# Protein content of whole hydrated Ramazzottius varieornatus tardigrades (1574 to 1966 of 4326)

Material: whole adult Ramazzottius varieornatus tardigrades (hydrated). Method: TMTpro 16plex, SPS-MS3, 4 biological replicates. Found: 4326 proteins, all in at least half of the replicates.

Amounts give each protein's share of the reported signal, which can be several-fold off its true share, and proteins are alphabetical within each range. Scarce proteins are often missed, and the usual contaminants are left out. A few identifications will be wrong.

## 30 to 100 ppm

| gene | name |
| --- | --- |
| RvY_00124-1 | Major facilitator superfamily (MFS) profile domain-containing protein |
| RvY_00174-1 | Replication factor A protein 2 |
| RvY_00195 | Angiotensin-converting enzyme |
| RvY_00337-1 | Uncharacterized protein |
| RvY_00339-1 | CUB domain-containing protein |
| RvY_00416-1 | Cullin-5 |
| RvY_00453-1 | NADPH-dependent FMN reductase-like domain-containing protein |
| RvY_00456-1 | Neurotransmitter-gated ion-channel ligand-binding domain-containing protein |
| RvY_00581-1 | polo kinase |
| RvY_00637-1 | RRM domain-containing protein |
| RvY_00731-1 | K Homology domain-containing protein |
| RvY_00760-1 | XRCC4 N-terminal domain-containing protein |
| RvY_00866 | FABP2 |
| RvY_00878-1 | Trifunctional purine biosynthetic protein adenosine-3 |
| RvY_00889-1 | Peptidase S1 domain-containing protein |
| RvY_00894-1 | Nucleoporin Nup54 alpha-helical domain-containing protein |
| RvY_01040-1 | WW-binding domain-containing protein |
| RvY_01053-1 | VHS domain-containing protein |
| RvY_01082 | Uncharacterized protein |
| RvY_01125-1 | Uncharacterized protein |
| RvY_01129 | SLC12A transporter C-terminal domain-containing protein |
| RvY_01194-1 | C-type lectin domain-containing protein |
| RvY_01302 | Peptide-N-glycosidase F N-terminal domain-containing protein |
| RvY_01315-1 | Uncharacterized protein |
| RvY_01343-1 | MAM domain-containing protein |
| RvY_01375 | WD repeat-containing protein 75 |
| RvY_01384-1 | Fibronectin type-III domain-containing protein |
| RvY_01466-1 | ATP-dependent DNA helicase |
| RvY_01475-1 | RRM domain-containing protein |
| RvY_01498-1 | Hydroxysteroid 17-beta dehydrogenase 11 |
| RvY_01572-1 | J domain-containing protein |
| RvY_01594 | C2 domain-containing protein |
| RvY_01661-1 | SH3 domain-containing protein |
| RvY_01927-1 | Peripheral plasma membrane protein CASK |
| RvY_01968-1 | MIF4G domain-containing protein |
| RvY_02071-1 | Uncharacterized protein |
| RvY_02126-1 | CUB domain-containing protein |
| RvY_02258-1 | Alpha/beta hydrolase fold-3 domain-containing protein |
| RvY_02293-1 | NADH dehydrogenase [ubiquinone] 1 alpha subcomplex subunit 12 |
| RvY_02307-1 | Uncharacterized protein |
| RvY_02448-1 | HECT domain-containing protein |
| RvY_02644-1 | DNA dependent Protein Kinase catalytic subunit |
| RvY_02675-1 | hydroxymethylglutaryl-CoA lyase |
| RvY_02724-1 | Large ribosomal subunit protein uL11m |
| RvY_02751-1 | DUF4097 domain-containing protein |
| RvY_02764-1 | LNS2/PITP domain-containing protein |
| RvY_02896-1 | Hexosyltransferase |
| RvY_02926-1 | Homogentisate 1,2-dioxygenase |
| RvY_02980-1 | L-type lectin-like domain-containing protein |
| RvY_03173-1 | TGS domain-containing protein |
| RvY_03196-1 | Diacylglycerol kinase |
| RvY_03217-1 | Deoxyribonuclease TATDN1 |
| RvY_03234-1 | SWI/SNF complex subunit SMARCC2 |
| RvY_03237-1 | Endonuclease/exonuclease/phosphatase domain-containing protein |
| RvY_03240-1 | Major facilitator superfamily (MFS) profile domain-containing protein |
| RvY_03244 | UBA domain-containing protein |
| RvY_03275-1 | Glutaredoxin domain-containing protein |
| RvY_03512-1 | Decapping nuclease |
| RvY_03527-1 | Oxidation resistance protein 1 |
| RvY_03529-1 | Tudor domain-containing protein |
| RvY_03585-1 | Uncharacterized protein |
| RvY_03641-1 | Large ribosomal subunit protein mL46 |
| RvY_03666-1 | SCP domain-containing protein |
| RvY_03733-1 | CUB domain-containing protein |
| RvY_03747-1 | Glycine zipper domain-containing protein |
| RvY_03812-1 | Serine/threonine-protein phosphatase 2A 55 kDa regulatory subunit B |
| RvY_03818-1 | Collagen IV NC1 domain-containing protein |
| RvY_03923-1 | Methyltransferase type 11 domain-containing protein |
| RvY_03966-1 | Deltamethrin resistance protein prag01 domain-containing protein |
| RvY_03999 | ABC transmembrane type-1 domain-containing protein |
| RvY_04026-1 | AB hydrolase-1 domain-containing protein |
| RvY_04040-1 | EB domain-containing protein |
| RvY_04110-1 | Phosphorylase b kinase regulatory subunit |
| RvY_04122-1 | Autophagy-related protein 16 domain-containing protein |
| RvY_04162-1 | Uncharacterized protein |
| RvY_04218-1 | Mitochondrial cytochrome c oxidase subunit VIc/VIIs domain-containing protein |
| RvY_04299-1 | Charged multivesicular body protein 3 |
| RvY_04311-1 | Malectin domain-containing protein |
| RvY_04371-1 | CUB domain-containing protein |
| RvY_04453-1 | Alkaline phosphatase |
| RvY_04503-1 | N-terminal methionine N(alpha)-acetyltransferase NatE |
| RvY_04675-1 | RRM domain-containing protein |
| RvY_04731-1 | Small monomeric GTPase |
| RvY_04754-1 | Uncharacterized protein |
| RvY_04827-1 | Uncharacterized protein |
| RvY_04886-1 | G domain-containing protein |
| RvY_04899-1 | WAP domain-containing protein |
| RvY_04900-1 | CSN8/PSMD8/EIF3K domain-containing protein |
| RvY_04944 | ATP-grasp domain-containing protein |
| RvY_04963-1 | Trans-1,2-dihydrobenzene-1,2-diol dehydrogenase |
| RvY_05050-1 | Transmembrane protein 245 |
| RvY_05054-1 | non-specific serine/threonine protein kinase |
| RvY_05076-1 | B3/B4 tRNA-binding domain-containing protein |
| RvY_05120-1 | type I protein arginine methyltransferase |
| RvY_05189-1 | mannose-1-phosphate guanylyltransferase |
| RvY_05211-1 | ADF-H domain-containing protein |
| RvY_05221-1 | UBA domain-containing protein |
| RvY_05230-1 | alpha-1,2-Mannosidase |
| RvY_05250-1 | F-actin-capping protein subunit alpha |
| RvY_05260-1 | Acyl-CoA dehydrogenase/oxidase C-terminal domain-containing protein |
| RvY_05342 | Protein ST7 homolog |
| RvY_05370 | Calpain catalytic domain-containing protein |
| RvY_05422-1 | Uncharacterized protein |
| RvY_05529 | UBC core domain-containing protein |
| RvY_05547-1 | Coatomer subunit zeta |
| RvY_05569-1 | Ig-like domain-containing protein |
| RvY_05589-1 | Leucine-rich repeat-containing protein 57 |
| RvY_05748-1 | Uncharacterized protein |
| RvY_05783 | galactokinase |
| RvY_05785-1 | Ribosomal protein L1 |
| RvY_05802-1 | Coronin |
| RvY_05846-1 | Glycosyl hydrolase family 38 C-terminal domain-containing protein |
| RvY_05853-1 | SEC7 domain-containing protein |
| RvY_05877-1 | Uncharacterized protein |
| RvY_05903-1 | Exocyst complex component Sec3 PIP2-binding N-terminal domain-containing protein |
| RvY_05921-1 | Thioredoxin domain-containing protein |
| RvY_05974-1 | LRRCT domain-containing protein |
| RvY_06079 | ER membrane protein complex subunit 1 |
| RvY_06126-1 | Multiple PDZ domain protein |
| RvY_06151-1 | Uncharacterized protein |
| RvY_06230-1 | WAP domain-containing protein |
| RvY_06303-1 | Glutathione S-transferase omega |
| RvY_06304-1 | Uncharacterized protein |
| RvY_06399-1 | Mitogen-activated protein kinase |
| RvY_06419-1 | Phosphatidylglycerophosphatase and protein-tyrosine phosphatase 1 |
| RvY_06559-1 | Peptidylamidoglycolate lyase |
| RvY_06732-1 | AB hydrolase-1 domain-containing protein |
| RvY_06744-1 | Metalloendopeptidase |
| RvY_06759-1 | Cytochrome P450 |
| RvY_06791-1 | Sialate O-acetylesterase domain-containing protein |
| RvY_06906-1 | Transmembrane 9 superfamily member |
| RvY_06936-1 | Peptidase M12A domain-containing protein |
| RvY_07017-1 | Enoyl reductase (ER) domain-containing protein |
| RvY_07074-1 | Eukaryotic translation initiation factor 6 |
| RvY_07082-1 | Ig-like domain-containing protein |
| RvY_07131-1 | Rab5 |
| RvY_07133-1 | FACT complex subunit |
| RvY_07179-1 | Ig-like domain-containing protein |
| RvY_07272-1 | Uncharacterized protein |
| RvY_07344-1 | Ran-GTPase activating protein 1 C-terminal domain-containing protein |
| RvY_07349 | RNA helicase |
| RvY_07366-1 | COP9 signalosome complex subunit 2 |
| RvY_07378-1 | VOC domain-containing protein |
| RvY_07382-1 | ADP-ribosylation factor-related protein 1 |
| RvY_07399-1 | Prostaglandin E synthase 2 |
| RvY_07453-1 | MYND-type domain-containing protein |
| RvY_07464-1 | Chitin-binding type-2 domain-containing protein |
| RvY_07470-1 | O-acyltransferase |
| RvY_07499-1 | Cysteine--tRNA ligase, cytoplasmic |
| RvY_07510-1 | Metalloendopeptidase |
| RvY_07566 | Uncharacterized protein |
| RvY_07567-1 | Uncharacterized protein |
| RvY_07595-1 | DNA helicase |
| RvY_07680-1 | Cytochrome c domain-containing protein |
| RvY_07722-1 | Peptidase M20 domain-containing protein 2 |
| RvY_07735-1 | CSC1/OSCA1-like 7TM region domain-containing protein |
| RvY_07767-1 | Tubulin-specific chaperone E |
| RvY_07822-1 | N(6)-L-threonylcarbamoyladenine synthase |
| RvY_07884 | RRM domain-containing protein |
| RvY_07961-1 | LRRNT domain-containing protein |
| RvY_08091 | Nucleoporin Nup88 |
| RvY_08135-1 | palmitoyl-CoA hydrolase |
| RvY_08168-1 | CYTH domain-containing protein |
| RvY_08181-1 | DNA topoisomerase I |
| RvY_08185-1 | Target of rapamycin complex subunit lst8 |
| RvY_08233-1 | Histidine ammonia-lyase |
| RvY_08316-1 | Aromatic-L-amino-acid decarboxylase |
| RvY_08319-1 | Large ribosomal subunit protein mL38 |
| RvY_08329-1 | ZP domain-containing protein |
| RvY_08373-1 | Mitochondrial-processing peptidase subunit alpha |
| RvY_08395-1 | Metalloendopeptidase |
| RvY_08517-1 | Serine/threonine-protein phosphatase |
| RvY_08533-1 | SMP-LTD domain-containing protein |
| RvY_08539-1 | P/Homo B domain-containing protein |
| RvY_08569-1 | Adenylate kinase active site lid domain-containing protein |
| RvY_08644-1 | PDZ and LIM domain protein Zasp |
| RvY_08645-1 | E3 ubiquitin-protein ligase |
| RvY_08676-1 | Mitochondrial import inner membrane translocase subunit TIM44 |
| RvY_08701-1 | RAVE complex protein Rav1 C-terminal domain-containing protein |
| RvY_08707-1 | Transducin beta-like protein 2 |
| RvY_08751 | Uncharacterized protein |
| RvY_08771-1 | UPF3 domain-containing protein |
| RvY_08791-1 | Isochorismatase domain-containing protein 1 |
| RvY_08797-1 | Uncharacterized protein |
| RvY_08807-1 | Importin N-terminal domain-containing protein |
| RvY_08821-1 | Vesicle tethering protein Uso1/P115-like head domain-containing protein |
| RvY_08825-1 | Signal recognition particle 14 kDa protein |
| RvY_08846-1 | SUMO-activating enzyme subunit |
| RvY_08870-1 | Small nuclear ribonucleoprotein E |
| RvY_08879 | Zinc finger ZPR1-type domain-containing protein |
| RvY_08889-1 | BLOC-1-related complex subunit 5 |
| RvY_08916-1 | Rab-GAP TBC domain-containing protein |
| RvY_08935-1 | Dynamin-like GTPase OPA1, mitochondrial |
| RvY_09017-1 | H/ACA ribonucleoprotein complex subunit |
| RvY_09018-1 | 3-hydroxyacyl-CoA dehydrogenase type-2 |
| RvY_09044-1 | Uncharacterized protein |
| RvY_09049-1 | DNA-directed RNA polymerase subunit |
| RvY_09136-1 | SGS domain-containing protein |
| RvY_09153-1 | UBC core domain-containing protein |
| RvY_09158-1 | dolichyl-phosphate beta-glucosyltransferase |
| RvY_09197-1 | Calponin-homology (CH) domain-containing protein |
| RvY_09219-1 | RRM domain-containing protein |
| RvY_09253-1 | Prefoldin subunit 1 |
| RvY_09389-1 | Uncharacterized protein |
| RvY_09431-1 | NFACT RNA-binding domain-containing protein |
| RvY_09438 | PWI domain-containing protein |
| RvY_09447-1 | BSD domain-containing protein |
| RvY_09505-1 | Eukaryotic translation initiation factor 4 gamma 2 |
| RvY_09591-1 | Oxysterol-binding protein |
| RvY_09649-1 | AP-3 complex subunit beta |
| RvY_09719-1 | Uncharacterized protein |
| RvY_09859-1 | Large ribosomal subunit protein mL64 |
| RvY_09878-1 | Probable imidazolonepropionase |
| RvY_09885-1 | Costars domain-containing protein |
| RvY_09902-1 | Cytochrome P450 |
| RvY_09992-1 | Calponin-homology (CH) domain-containing protein |
| RvY_10063-1 | Uncharacterized protein |
| RvY_10192 | Retinol dehydrogenase 14 |
| RvY_10210-1 | Protein farnesyltransferase/geranylgeranyltransferase type-1 subunit alpha |
| RvY_10250-1 | Trehalase |
| RvY_10338-1 | Thioredoxin-like protein |
| RvY_10362-1 | alpha-mannosidase |
| RvY_10579-1 | Tetraspanin |
| RvY_10715-1 | 2-amino-3-carboxymuconate-6-semialdehyde decarboxylase |
| RvY_10894-1 | SOD_CuZN14 |
| RvY_10961-1 | Band 7 domain-containing protein |
| RvY_11015-1 | Arrestin C-terminal-like domain-containing protein |
| RvY_11062-1 | C3H1-type domain-containing protein |
| RvY_11352-1 | ZZ-type domain-containing protein |
| RvY_11441-1 | non-specific serine/threonine protein kinase |
| RvY_11476-1 | Zasp-like motif domain-containing protein |
| RvY_11777-1 | Cytochrome b5 heme-binding domain-containing protein |
| RvY_11946-1 | Protein kinase domain-containing protein |
| RvY_11952-1 | DNA replication licensing factor MCM3 |
| RvY_12044-1 | ADP-ribosylation factor-like protein 6-interacting protein 4 |
| RvY_12071 | Peptidase M12A domain-containing protein |
| RvY_12119 | LsmAD domain-containing protein |
| RvY_12170-1 | Sulfotransferase domain-containing protein |
| RvY_12239-1 | Alpha-centractin |
| RvY_12386-1 | EF-hand domain-containing protein |
| RvY_12429 | WAP domain-containing protein |
| RvY_12434-1 | Phosphatidic acid phosphatase type 2/haloperoxidase domain-containing protein |
| RvY_12469-1 | LysM domain-containing protein |
| RvY_12470 | LIM zinc-binding domain-containing protein |
| RvY_12476-1 | Serpin domain-containing protein |
| RvY_12481-1 | EGF-like domain-containing protein |
| RvY_12573-1 | EF-hand domain-containing protein |
| RvY_12576-1 | Nucleoside phosphorylase domain-containing protein |
| RvY_12585-1 | RRM domain-containing protein |
| RvY_12637-1 | Nose resistant-to-fluoxetine protein N-terminal domain-containing protein |
| RvY_12685-1 | RRM domain-containing protein |
| RvY_12708-1 | Nuclear cap-binding protein subunit 1 |
| RvY_12729-1 | 1-phosphatidylinositol 4,5-bisphosphate phosphodiesterase |
| RvY_12811-1 | BRO1 domain-containing protein |
| RvY_12873-1 | BRCT domain-containing protein |
| RvY_12912-1 | Uncharacterized protein |
| RvY_12915-1 | COP9 signalosome complex subunit 6 |
| RvY_12921-1 | Ubiquitin carboxyl-terminal hydrolase |
| RvY_12951 | Ubiquinone biosynthesis monooxygenase COQ6, mitochondrial |
| RvY_12952 | U2A/phosphoprotein 32 family A C-terminal domain-containing protein |
| RvY_12959-1 | Tr-type G domain-containing protein |
| RvY_12982-1 | Uncharacterized protein |
| RvY_12991 | WD repeat-containing protein 7 |
| RvY_13033-1 | AP-1 complex subunit gamma |
| RvY_13069-1 | RNA cytidine acetyltransferase |
| RvY_13272-1 | Guanine nucleotide-binding protein-like 1 |
| RvY_13285-1 | Signal recognition particle 9 kDa protein |
| RvY_13363-1 | CUB domain-containing protein |
| RvY_13395-1 | Transmembrane protein 245 |
| RvY_13408-1 | Phosphoglucomutase-2 |
| RvY_13435-1 | CAP-Gly domain-containing protein |
| RvY_13496-1 | SKI-interacting protein SKIP SNW domain-containing protein |
| RvY_13556-1 | Translin-associated protein X |
| RvY_13593-1 | HTH cro/C1-type domain-containing protein |
| RvY_13625 | Sid-1b |
| RvY_13653-1 | BPTI/Kunitz inhibitor domain-containing protein |
| RvY_13659-1 | Uncharacterized protein |
| RvY_13697-1 | Small nuclear ribonucleoprotein Sm D3 |
| RvY_13854-1 | Actin-related protein 2/3 complex subunit 3 |
| RvY_13874-1 | CN hydrolase domain-containing protein |
| RvY_13889-1 | DUF2428 domain-containing protein |
| RvY_13926-1 | Ig-like domain-containing protein |
| RvY_13929-1 | Mitochondrial inner membrane protein Mpv17 |
| RvY_13930-1 | Deltamethrin resistance protein prag01 domain-containing protein |
| RvY_14024-1 | Polypeptide N-acetylgalactosaminyltransferase |
| RvY_14030-1 | Polypeptide N-acetylgalactosaminyltransferase |
| RvY_14044-1 | Actin-related protein 4 |
| RvY_14298-1 | Sulfhydryl oxidase |
| RvY_14356-1 | Charged multivesicular body protein 2a |
| RvY_14411-1 | Uncharacterized protein |
| RvY_14413 | Methionine adenosyltransferase 2 subunit beta |
| RvY_14427-1 | Rab5 GDP/GTP exchange factor |
| RvY_14527-1 | NADPH--cytochrome P450 reductase |
| RvY_14533-1 | DNA topoisomerase 2 |
| RvY_14592-1 | Aldehyde dehydrogenase domain-containing protein |
| RvY_14594-1 | LRAT domain-containing protein |
| RvY_14614-1 | Cytochrome b-c1 complex subunit 7 |
| RvY_14621-1 | Enoyl-CoA hydratase domain-containing protein 3, mitochondrial |
| RvY_14655-1 | BRO1 domain-containing protein |
| RvY_14839-1 | Uncharacterized protein |
| RvY_14892 | t-SNARE coiled-coil homology domain-containing protein |
| RvY_15014-1 | Uncharacterized protein |
| RvY_15053-1 | Fibronectin type-III domain-containing protein |
| RvY_15080 | Chitin-binding type-2 domain-containing protein |
| RvY_15165 | Proteasomal ubiquitin receptor ADRM1 homolog |
| RvY_15180-1 | Protein quiver |
| RvY_15295-1 | Transcription elongation factor SPT5 |
| RvY_15318-1 | C2H2-type domain-containing protein |
| RvY_15366-1 | EF-hand domain-containing protein |
| RvY_15454-1 | Histone H4 |
| RvY_15464 | Ras-related protein Rab |
| RvY_15475-1 | Phospholipid-transporting ATPase |
| RvY_15497-1 | Cyclase |
| RvY_15549-1 | Tartrate-resistant acid phosphatase type 5 |
| RvY_15792-1 | adenylate cyclase |
| RvY_15821-1 | V-type proton ATPase subunit H |
| RvY_15825-1 | glutaminase |
| RvY_15827-1 | Cytochrome P450 |
| RvY_15849-1 | Ras-related protein Rab-14 |
| RvY_15877-1 | SUI1 domain-containing protein |
| RvY_15913-1 | Major facilitator superfamily (MFS) profile domain-containing protein |
| RvY_15934-1 | tRNA (uracil(54)-C(5))-methyltransferase |
| RvY_15986-1 | Phosphatidylethanolamine-binding protein |
| RvY_15989-1 | EF-hand domain-containing protein |
| RvY_16009-1 | WD repeat domain phosphoinositide-interacting protein 2 |
| RvY_16010-1 | Serine hydroxymethyltransferase |
| RvY_16011-1 | SAM domain-containing protein |
| RvY_16036-1 | Myosin motor domain-containing protein |
| RvY_16070-1 | CCR4-NOT transcription complex subunit 7 |
| RvY_16112 | Uncharacterized protein |
| RvY_16114-1 | AP-3 complex subunit delta domain-containing protein |
| RvY_16123-1 | Fumarylacetoacetase-like C-terminal domain-containing protein |
| RvY_16127-1 | Fumarylacetoacetase |
| RvY_16176-1 | Expansin-like EG45 domain-containing protein |
| RvY_16233-1 | Uncharacterized protein |
| RvY_16276-1 | UDP-glucuronosyltransferase |
| RvY_16380-1 | Actin interacting protein 3-like C-terminal domain-containing protein |
| RvY_16520-1 | Glycine zipper domain-containing protein |
| RvY_16557-1 | BK channel |
| RvY_16562-1 | Neurotransmitter-gated ion-channel ligand-binding domain-containing protein |
| RvY_16583-1 | FYVE-type domain-containing protein |
| RvY_16589-1 | Small ribosomal subunit protein uS10 |
| RvY_16632-1 | Cytochrome c oxidase subunit |
| RvY_16734-1 | Eukaryotic translation initiation factor 2 subunit 2 |
| RvY_17002-1 | Protein CASC3 |
| RvY_17039-1 | J domain-containing protein |
| RvY_17064-1 | Lysosomal-associated transmembrane protein 4A |
| RvY_17091-1 | THAP-type domain-containing protein |
| RvY_17146-1 | SEC7 domain-containing protein |
| RvY_17193-1 | Serine/threonine-protein phosphatase |
| RvY_17255 | Serine/threonine protein phosphatase 2A regulatory subunit |
| RvY_17315-1 | Dynactin subunit 2 |
| RvY_17375-1 | Matrin-type domain-containing protein |
| RvY_17388-1 | Uncharacterized protein |
| RvY_17482 | RRM domain-containing protein |
| RvY_17507 | histone acetyltransferase |
| RvY_17512-1 | SAM-dependent MTase RsmB/NOP-type domain-containing protein |
| RvY_17520 | Cation-transporting ATPase |
| RvY_17524-1 | Vitellogenin domain-containing protein |
| RvY_17550-1 | V-type proton ATPase subunit D |
| RvY_17610 | Troponin I |
| RvY_17655-1 | Protein-tyrosine-phosphatase |
| RvY_17664-1 | CUE domain-containing protein |
| RvY_17732-1 | FYVE-type domain-containing protein |
| RvY_17762-1 | non-specific serine/threonine protein kinase |
| RvY_17815 | MARVEL domain-containing protein |
| RvY_17822-1 | 39S ribosomal protein L20, mitochondrial |
| RvY_17848-1 | Uncharacterized protein |
| RvY_17862-1 | PH domain-containing protein |
| RvY_17976-1 | MMS19 nucleotide excision repair protein |
| RvY_17993-1 | LIM zinc-binding domain-containing protein |
| RvY_18031-1 | Lsm14-like N-terminal domain-containing protein |
| RvY_18106-1 | PPM-type phosphatase domain-containing protein |
| RvY_18111-1 | Uncharacterized protein |
| RvY_18158-1 | Skeletor |
| RvY_18251-1 | Small ribosomal subunit protein eS28 |
| RvY_18307-1 | Ammonium transporter AmtB-like domain-containing protein |
| RvY_18329-1 | Inner centromere protein ARK-binding domain-containing protein |
| RvY_18368-1 | Proteasome subunit beta |
| RvY_18464-1 | Phosphodiesterase |
| RvY_18619-1 | NADH dehydrogenase [ubiquinone] iron-sulfur protein 3, mitochondrial |
| RvY_18814 | 3-hydroxyisobutyrate dehydrogenase |
| RvY_18953-1 | MYND-type domain-containing protein |
| RvY_18956-1 | SART-1 family protein |
| RvY_18968-1 | Hydroxymethylglutaryl-CoA synthase |
| RvY_18982-1 | Methyltransferase domain-containing protein |
| RvY_19058-1 | CSC1/OSCA1-like cytosolic domain-containing protein |
| RvY_19059-1 | CSC1/OSCA1-like 7TM region domain-containing protein |
| RvY_19209-1 | Exocyst complex component 7 |
| RvY_19223-1 | Uncharacterized protein |
| RvY_19285-1 | Small nuclear ribonucleoprotein Sm D2 |
| RvY_19326-1 | small monomeric GTPase |
| RvY_19489-1 | Condensin complex subunit 1 C-terminal domain-containing protein |